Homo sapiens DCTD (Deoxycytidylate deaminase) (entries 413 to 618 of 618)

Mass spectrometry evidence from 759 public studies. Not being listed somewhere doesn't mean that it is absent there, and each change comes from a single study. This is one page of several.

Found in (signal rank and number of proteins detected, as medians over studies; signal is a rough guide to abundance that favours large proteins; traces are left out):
* cancer cell lines  no. 3700 of 6900 (2 studies, 3200 to 4100)
* cultured cancer cells  no. 4100 of 8300 (1 study)
* HK-2 cells (Homo sapiens with Severe acute respiratory syndrome coronavirus 2)  no. 2900 of 4300 (1 study)
* 1BR3-hTERT cells  no. 3800 of 7400 (1 study)
* OCI-AML2 cells  no. 3200 of 5200 (2 studies, 2700 to 3800)
* Hs 578T cells  no. 3400 of 5600 (2 studies)
* SD-1 cells  no. 3400 of 5700 (1 study)
* iPSC-derived neuronal cells  no. 4000 of 7600 (1 study)
* NB4 cells  no. 3500 of 6000 (1 study)
* oral squamous cell carcinoma  no. 3100 of 4600 (1 study)
* fibroblasts (Homo sapiens with Human betaherpesvirus 5)  no. 3800 of 6900 (1 study)
* JJN-3 cells  no. 4300 of 8400 (1 study)
* BT-474 cells  no. 3600 of 5800 (4 studies, 2800 to 4000)
* THP-1 macrophages (Homo sapiens with Vaccinia virus)  no. 4000 of 7200 (1 study)
* pleura  no. 3500 of 5500 (1 study)
* brain  no. 3700 of 6300 (1 study)
* GSC456 glioblastoma stem cells  no. 3900 of 7000 (1 study)
* 1321N1 cells  no. 4900 of 11000 (1 study)
* iPSC-derived microglia  no. 3900 of 6700 (2 studies, 3700 to 4000)
* aortic smooth muscle cells  no. 3400 of 5300 (1 study)
* synovial membrane  no. 4000 of 7000 (1 study)
* PSN1 cells  no. 4500 of 8900 (1 study)
* cardiac organoids  no. 3900 of 6600 (1 study)
* SU.86.86 cells  no. 4300 of 7900 (1 study)
* 293T cells  no. 4200 of 7600 (1 study)
* LX-2 cells  no. 4100 of 7300 (2 studies, 3500 to 4700)
* A549-ACE2 cells (Homo sapiens with Severe acute respiratory syndrome coronavirus 2)  no. 3600 of 5700 (1 study)
* A549-ACE2 cells  no. 3600 of 5700 (1 study)
* peripheral blood leukemia cells  no. 3600 of 5700 (2 studies, 3500 to 3800)
* NALM-6 cells  no. 4400 of 8100 (1 study)
* iPSC-derived neurons  no. 4200 of 7500 (4 studies, 2400 to 5100)
* 293T cells (Homo sapiens with Severe acute respiratory syndrome coronavirus 2)  no. 4200 of 7600 (1 study)
* SK-BR-3 cells  no. 3600 of 5600 (1 study)
* KBM-7 cells  no. 4200 of 7500 (1 study)
* telencephalic organoids  no. 3700 of 5900 (1 study)
* SK-MEL-28 cells  no. 5000 of 11000 (1 study)
* liver spheroids  no. 3700 of 5900 (1 study)
* UT-7 cells  no. 3700 of 5900 (1 study)
* jejunal enterocytes  no. 3800 of 6200 (1 study)
* pericytes  no. 3900 of 6500 (1 study)
* germinal vesicle oocytes  no. 3800 of 6000 (1 study)
* MCF7 and T47D cells  no. 4200 of 7400 (1 study)
* head and neck squamous cell carcinoma tumor  no. 4800 of 9200 (1 study)
* VL-17A cells  no. 3900 of 6100 (1 study)
* embryoid bodies  no. 4200 of 7200 (1 study)
* stem cell-derived cerebral organoids  no. 3700 of 5600 (1 study)
* OCI-AML5 cells  no. 3800 of 5900 (1 study)
* induced neurons  no. 4700 of 8700 (2 studies, 3800 to 5500)
* medulloblastoma tumor  no. 4600 of 8300 (1 study)
* Ishikawa cells  no. 3700 of 5400 (2 studies, 2600 to 4700)
* vertebra bone marrow  no. 3700 of 5400 (1 study)
* PEO1 cells  no. 4000 of 6300 (1 study)
* A549-ACE2 cells (Homo sapiens with Severe acute respiratory syndrome-related coronavirus)  no. 3800 of 5700 (1 study)
* SIG-M5 cells  no. 3900 of 5800 (1 study)
* GAMG cells  no. 4200 of 7000 (2 studies, 4100 to 4400)
* pluripotent stem cells  no. 3800 of 5600 (1 study)
* BT-549 cells  no. 4300 of 7000 (3 studies, 1500 to 4600)
* MDA-MB-468 cells  no. 4600 of 8200 (2 studies, 3600 to 5600)
* jejunal mucosa  no. 4100 of 6400 (1 study)
* double-positive cells  no. 3900 of 5800 (1 study)
* KM12 cells  no. 4200 of 6700 (1 study)
* pericytes (Homo sapiens with Human immunodeficiency virus 1 with Severe acute respiratory syndrome coronavirus 2)  no. 4100 of 6500 (1 study)
* PLB-985 cells  no. 3900 of 5900 (1 study)
* memory T cells  no. 3800 of 5500 (1 study)
* Hep3B2.1-7 cells  no. 4200 of 6600 (1 study)
* A549 cells (Homo sapiens with Human adenovirus C serotype 5)  no. 3900 of 5600 (1 study)
* ovarian clear cell carcinoma cells  no. 4100 of 6100 (1 study)
* OV231 cells  no. 4400 of 7200 (1 study)
* SNU-423 cells  no. 4200 of 6600 (1 study)
* DKFZ-BT66 cells  no. 4000 of 5700 (1 study)
* lung tumor  no. 4400 of 6800 (2 studies, 4100 to 4600)
* pericytes (Homo sapiens with Severe acute respiratory syndrome coronavirus 2)  no. 4300 of 6500 (1 study)
* TEX cells  no. 4400 of 6800 (1 study)
* kidney  no. 4300 of 6400 (1 study)
* WM239A cells  no. 4700 of 7200 (1 study)
* iPSC-derived neural cells  no. 5200 of 8300 (1 study)
* TT cells  no. 5100 of 8100 (1 study)
* NCI-H929 cells  no. 5300 of 8500 (1 study)
* COR-L24 cells  no. 5600 of 8500 (1 study)
* KYSE-270 cells  no. 5500 of 8300 (1 study)
* Mast97 cells  no. 6000 of 8700 (1 study)

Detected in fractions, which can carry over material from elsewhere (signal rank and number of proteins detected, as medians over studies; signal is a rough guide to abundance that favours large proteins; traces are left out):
* SW480 cells, culture medium  no. 770 of 5100 (1 study)
* LS1034 cells, culture medium  no. 850 of 5700 (1 study)
* IMR-90 cells, soluble fraction  no. 970 of 7100 (1 study)
* Man-13 embryonic stem cells, culture medium  no. 660 of 2300 (1 study)
* engineered vascular tissue, soluble extract  no. 1400 of 8100 (1 study)
* engineered vascular tissue, ECM-enriched extract (guanidine)  no. 1400 of 7800 (1 study)
* fibroblasts, cytosol (Homo sapiens with Murine respirovirus)  no. 1200 of 5900 (1 study)
* fibroblasts, cytosol  no. 1300 of 6100 (1 study)

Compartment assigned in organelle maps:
* cytosol  U2OS cells, NCI-H1975 cells, HEK293 cells, SGBS adipocytes, SGBS preadipocytes, CFBE41o- cells, A549 cells

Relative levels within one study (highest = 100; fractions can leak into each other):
* autonomic ganglia cancer cell lines 100, pleura cancer cell lines 62, haematopoietic and lymphoid cancer cell lines 60, kidney cancer cell lines 56, down to bone cancer cell lines 17
* HCC1937 cells 100, HCC1569 cells 76, BT-549 cells 44, HCC70 cells 38, down to HCC1187 cells 24
* SUM149PT cells 100, HCC38 cells 91, BT-20 cells 73, MDA-MB-157 cells 62, down to MCF7 cells 36
* HCC1937 cells 100, MDA-MB-231 cells 73, HCC2157 cells 49, BT-549 cells 46, down to MDA-MB-468 cells 36
* foreskin fibroblasts 100, embryoid bodies 71, embryonic stem cells 52
* HEL92.1.7 cells 100, OCI-AML3 cells 91, PL-21 cells 90, SET-2 cells 89, down to KG-1 cells 26
* SK-MEL-3 cells 100, A375 cells 87, SK-MEL-1 cells 61, G-361 cells 41, down to RPMI-7951 cells 30
* SU.86.86 cells 100, TT cells 58, COR-L24 cells 52, KYSE-270 cells 43
* foreskin fibroblasts 100, 2102Ep cells 26, embryonic stem cells 18
* SK-N-AS cells 100, Jurkat cells 22, CAL-33 cells 15, HEK293T cells 14
* RPE1 cells 100, U2OS cells 53, HCT116 cells 47, HEK293T cells 18
* HLF cells 100, HLE cells 81, HuH-6 cells 61, HepG2 cells 58, down to Huh7 cells 17
* SK-MEL-147 cells 100, LPS141 cells 85, BLM cells 72, SK-MEL-2 cells 64, down to MCF7 cells 21
* RKO cells 100, K562 cells 58, Jurkat cells 22, U2OS cells 21, down to HEK293 cells 10
* HLF cells 100, HLE cells 81, Huh-6 cells 62, HepG2 cells 59, down to Huh7 cells 17
* pancreatic stellate cells 100, PANC-1 and stellate cell co-culture 59, PANC-1 cells 46
* fractions of neural stem cells: cytosol 100, whole 82, nucleus 24
* MDA-MB-231 cells 100, MCF10A cells 60, BT-549 cells 27
* fractions of MDA-MB-231 cells: motile vesicles 100, blebbisomes 99, large extracellular vesicles 94, small extracellular vesicles 41

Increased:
* cisplatin vs dimethylformamide vehicle — human A549 lung carcinoma cells — 1.6× (n=5)
* EBV infection (4 days) vs uninfected — primary B cells isolated from human peripheral blood and cultured — 1.7× (n=3)
* EBV infection (7 days) vs uninfected — primary B cells isolated from human peripheral blood and cultured — 2.2× (n=3)
* EBV infection (14 days) vs uninfected — primary B cells isolated from human peripheral blood and cultured — 2.1× (n=3)
* EBV infection (28 days) vs uninfected — primary B cells isolated from human peripheral blood and cultured — 2× (n=3)
* embryoid body differentiation vs undifferentiated stem cells — embryoid bodies differentiated from human HS980 embryonic stem cells vs human HS980 embryonic stem cells — 1.3× (n=3)
* active eosinophilic esophagitis vs controls without active disease — esophageal biopsies from people — 2.1× (n=15)
* CSC-enriched spheroids in serum-free 3D culture vs adherent parental cells in serum-containing medium — human HCT116 colorectal cancer cells — 2.4× (n=3)
* COX6B1 knockout vs wild type — human HEK293 cells — 2× (n=3)
* ATP5F1B knockout vs wild type — human HEK293 cells — 1.5× (n=3)
* chronic heat stress 39 °C for 4 days vs 37 °C, Hsp90α knockout — human HEK293T cells — 1.7× (n=3)
* day 12 of HC3X differentiation vs day 0 undifferentiated — human induced pluripotent stem cells undergoing hepatogenic differentiation — 1.8× (n=4)
* day 20 of HC3X differentiation vs day 0 undifferentiated — human induced pluripotent stem cells undergoing hepatogenic differentiation — 1.8× (n=4)
* HNF4A DNA-binding domain deletion vs wild type, at day 16 — immature hepatocytes (day 16 of differentiation) derived from human embryonic stem cells — 1.9× (n=4)
* induced hepatocytes vs iPSCs, both control — induced hepatocytes differentiated from human iPSCs in culture vs human induced pluripotent stem cells — 2.1× (n=5)
* day 1 vs day 0 of neuronal differentiation — H9 human embryonic stem cells differentiating into induced neurons by NGN2 induction — 1.4× (n=2)
* day 2 vs day 0 of neuronal differentiation — H9 human embryonic stem cells differentiating into induced neurons by NGN2 induction — 1.6× (n=2)
* day 4 vs day 0 of neuronal differentiation — H9 human embryonic stem cells differentiating into induced neurons by NGN2 induction — 1.6× (n=2)
* day 6 vs day 0 of neuronal differentiation — H9 human embryonic stem cells differentiating into induced neurons by NGN2 induction — 1.3× (n=2); this study has 3 more such comparisons
* chronic BRAF-inhibitor resistant vs parental, both DMSO-treated — human K029A melanoma cells — 3× (n=3)
* day 34 vs day 22 of differentiation — kidney organoids differentiated from human induced pluripotent stem cells — 1.7× (n=3)
* lymphocyte-rich hepatocellular carcinoma vs adjacent normal tissue — formalin-fixed paraffin-embedded liver tissue from patients with hepatocellular carcinoma — 1.6× (n=13)
* TGF-β1 (10 days) vs untreated — human MCF10A cells — 1.4× (n=2)
* palbociclib (7 days) vs DMSO, in serum-containing medium — human MDA-MB-231 breast cancer cells — 1.3× (n=2)
* palbociclib (7 days) vs DMSO, serum-free medium for the last 24 h — human MDA-MB-231 breast cancer cells — 1.4× (n=3)
* palbociclib (7 days) vs DMSO — serum-free culture medium of human MDA-MB-231 breast cancer cells — 1.4× (n=3)
* MDA-MB-231 triple-negative breast cancer cells vs non-tumorigenic MCF-10A cells — human MDA-MB-231 breast cancer cells vs human MCF-10A breast epithelial cells — 1.7× (n=9)
* CD44 siRNA knockdown vs control — human MDA-MB-468 breast cancer cells — 1.5× (n=3)
* enlarged cells vs contact-inhibited cells, both in palbociclib for 6 days — human RPE1 cells arrested in G1 with palbociclib — 1.3× (n=3)
* heterozygous USP7 knockout vs wild type, undifferentiated — human SH-SY5Y neuroblastoma cells — 1.8× (n=3)
* leiomyosarcoma vs undifferentiated pleomorphic sarcoma — formalin-fixed paraffin-embedded soft tissue sarcoma tumours from patients — 1.8× (n=10)
* 8 days vs 0 min of differentiation — human pluripotent stem cells differentiating into cerebral organoids — 1.5× (n=4)

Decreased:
* dBET6-resistant vs parental — human A1847 ovarian cancer cells — 1.8× (n=4)
* thalidomide-degrader-resistant vs parental — human A1847 ovarian cancer cells — 1.5× (n=4)
* TGS1 knockdown vs control shRNA — human acute myeloid leukaemia cells — 1.6× (n=3)
* BT-549 triple-negative breast cancer cells vs non-tumorigenic MCF-10A cells — human BT-549 breast cancer cells vs human MCF-10A breast epithelial cells — 2.2× (n=9)
* colorectal cancer vs adenoma — colorectal carcinoma tissue vs colorectal adenoma tissue — 1.8× (n=30)
* cortical organoids (IDMA medium) vs undifferentiated iPSCs — 10-week cortical organoids differentiated from human induced pluripotent stem cells vs human induced pluripotent stem cells (UCLiOO017-A-1 line) — quantified only in iPSC (n=3)
* 14 days of differentiation (PBS) vs undifferentiated — human neural stem cells differentiated in culture for 14 days vs human neural stem cells in culture — 1.8× (n=3)
* 5 µM FRB44 vs untreated — patient-derived GNS166 glioma stem cells cultured as adherent neural stem cell cultures — 1.7× (n=4)
* 5 µM FRB56 vs untreated — patient-derived GNS166 glioma stem cells cultured as adherent neural stem cell cultures — 1.6× (n=4)
* IL-1β vs vehicle control — human HaCaT keratinocyte cell pellets — 1.5× (n=5)
* MRPS27 knockout vs wild type — human HEK293 cells — quantified only in wild-type (n=4)
* FBXO31 D334N vs wild-type FBXO31, both induced with Shield-1 for 12 h — FBXO31-knockout human HEK293T cells carrying Shield-1-inducible DD-FLAG-FBXO31 — 1.4× (n=3)
* HCMV infection (72 h) vs mock, in wild-type cells — human HFF-1 foreskin fibroblasts — 1.5× (n=4)
* MG132 (from 2 h after infection) vs no MG132, in vaccinia virus infection at 12 h — human HFFF-TERT fibroblasts — 1.3× (n=3)
* PSTK knockout vs wild type, both treated with BSO — human HT-1080 cells — 1.7× (n=5)
* Ngn2-induced neurons (18 days) vs hiPSCs — human hiPSC-derived Ngn2-induced neurons vs human hiPSCs — 4× (n=2)
* day 7 of neuronal induction vs undifferentiated iPSCs — human iPSC-derived cells carrying doxycycline-inducible NGN2, cultured feeder-free — 2.5× (n=3)
* day 14 of neuronal induction vs undifferentiated iPSCs — human iPSC-derived cells carrying doxycycline-inducible NGN2, cultured feeder-free — 2.3× (n=3)
* iPSC 201B7 vs parental dermal fibroblasts — human induced pluripotent stem cells 201B7 vs human dermal fibroblasts HDF1388 in culture — 2.7× (n=3)
* day 60 vs day 5 of maturation, cTnC D65A mutant — human iPSC-derived cardiomyocytes — 3.1× (n=3)
* day 7 of neuronal differentiation vs undifferentiated iPSCs — human KOLF2.1J iPSCs differentiated into neurons in culture — 2.2× (n=5)
* day 10 of neuronal differentiation vs undifferentiated iPSCs — human KOLF2.1J iPSCs differentiated into neurons in culture — 2.6× (n=5)
* day 14 of neuronal differentiation vs undifferentiated iPSCs — human KOLF2.1J iPSCs differentiated into neurons in culture — 3.9× (n=5)
* day 21 of neuronal differentiation vs undifferentiated iPSCs — human KOLF2.1J iPSCs differentiated into neurons in culture — 3.6× (n=5)
* day 28 of neuronal differentiation vs undifferentiated iPSCs — human KOLF2.1J iPSCs differentiated into neurons in culture — 5.4× (n=5)
* day 5 vs day 0 of doxycycline-induced NGN3 differentiation — human NGN3-inducible iPSC-derived neurons (NGN3m line) differentiated in culture — 1.7× (n=3)
* day 5 vs day 3 of doxycycline-induced NGN3 differentiation — human NGN3-inducible iPSC-derived neurons (NGN3m line) differentiated in culture — 1.7× (n=3)
* day 4 of differentiation vs day 0 iPSCs — human Ff-I01 iPSCs differentiated into hepatocyte-like cells in 2D culture — 1.4× (n=2)
* day 7 of differentiation vs day 0 iPSCs — human Ff-I01 iPSCs differentiated into hepatocyte-like cells in 2D culture — 1.7× (n=3)
* day 17 of differentiation vs day 0 iPSCs — human Ff-I01 iPSCs differentiated into hepatocyte-like cells in 2D culture — 1.9× (n=2)
* hypoxia (1% O2, 48 h) then 5-day normoxic recovery vs normoxia at day 25 — iPSC-derived kidney organoids at day 25 of differentiation — 1.6× (n=4)
* differentiation day 3 (72 h) vs proliferating myoblasts (day -1) — immortalized human KM155C25 skeletal muscle satellite cells — 1.3× (n=3)
* differentiation day 4 (96 h) vs proliferating myoblasts (day -1) — immortalized human KM155C25 skeletal muscle satellite cells — 1.3× (n=3)
* day 15 of differentiation vs day 0, wild type — human LUHMES cells differentiated towards neurons in culture — 3.8× (n=3)
* co-culture with neural progenitor cells vs spheroids alone — human MCF-7 breast cancer cells FACS-sorted from 3D spheroids — 1.6× (n=4)
* long-term estrogen-deprived (LTED) vs parental, both serum-starved and unstimulated — human MCF7 breast cancer cells — 1.9× (n=3)
* long-term estrogen-deprived (LTED) cells in their own estrogen-free medium vs parental cells in normal medium — human MCF7 breast cancer cells — 2.3× (n=3)
* long-term estrogen deprivation vs parental regular medium — human MCF7 breast cancer cells — 2.2× (n=3)
* sotorasib (5 days) vs DMSO — human pancreatic ductal adenocarcinoma cells — 1.6× (n=3)
* day 18 vs day 0 of neuronal induction, 3D culture — human ReNcell neural stem cells differentiated into neurons — 1.6× (n=2)
* differentiated vs undifferentiated, wild type — human SH-SY5Y neuroblastoma cells — 1.9× (n=3)
* MZ1-resistant vs parental — human SUM159 breast cancer cells — 1.5× (n=4)

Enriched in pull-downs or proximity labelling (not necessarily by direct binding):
* APEX2-ULK1 vs APEX2 alone, both with FIP200 siRNA — APEX2 proximity-labelling streptavidin pull-downs from human HEK293 Flp-In T-REx cells — 2.3× (n=3)
* FLAG-USP19 pull-down vs FLAG-MXRA8 pull-down — anti-FLAG pull-downs from human HEK293T cells — 3.7× (n=4)

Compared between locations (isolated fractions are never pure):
* embryonal carcinoma cells vs foreskin fibroblasts — Homo sapiens — 3.1× lower (n=3)
* density fraction 4 (endo-lysosomal-enriched EVs) vs fraction 1 (plasma membrane-enriched EVs) — extracellular vesicles isolated by density gradient from postmortem brain tissue of individuals with Alzheimer's disease — 1.6× lower (n=8)
* density fraction 8 vs fraction 1 — extracellular vesicles isolated by density gradient from postmortem brain tissue of individuals with Alzheimer's disease — 3.2× lower (n=5)
* cancer-associated fibroblasts vs cancer cell lines — Homo sapiens — 2.3× higher (n=3)
* nucleus vs cytosol, resting cells — Homo sapiens CD4+ T cells — 5.4× lower (n=3)
* membrane/organelle fraction vs cytosol, resting cells — Homo sapiens CD4+ T cells — 3.1× lower (n=3)
* cultured fibroblasts vs cultured keratinocytes — Homo sapiens — 2.2× higher (n=5)
* embryonic stem cells vs foreskin fibroblasts — Homo sapiens — 4.2× lower (n=3)
* foreskin fibroblasts vs H9 embryonic stem cells — Homo sapiens — 1.7× higher (n=3)
* foreskin fibroblasts vs HS980 embryonic stem cells — Homo sapiens — 1.9× higher (n=3)
* nuclear vs cytoplasmic fraction, mock-infected — Homo sapiens foreskin fibroblasts — 3.9× lower (n=3)
* hepatic stellate cells vs hepatocytes — Homo sapiens — 3.8× higher (n=3)
* HLE cells vs PH5CH hepatocytes — Homo sapiens — 1.6× higher (n=3)
* HUVECs vs iPSCs — Homo sapiens — 1.6× higher (n=3)
* liver sinusoidal endothelial cells vs hepatocytes — Homo sapiens — 3× higher (n=3)
* MoVes vs small EVs — extracellular vesicles from human MDA-MB-231 breast cancer cells — 2.3× higher (n=3)
* nucleus vs whole cell input — human neural stem cells — 2.9× lower (n=4)
* nucleus vs cytosol — human neural stem cells — 3.9× lower (n=4)
* ductal organoids vs exocrine tissue — Homo sapiens — 2.8× higher (n=2)
* skull vs vertebra — Homo sapiens — 1.6× lower (n=15)
* subacromial bursa vs supraspinatus tendon — Homo sapiens — 1.7× lower (n=7)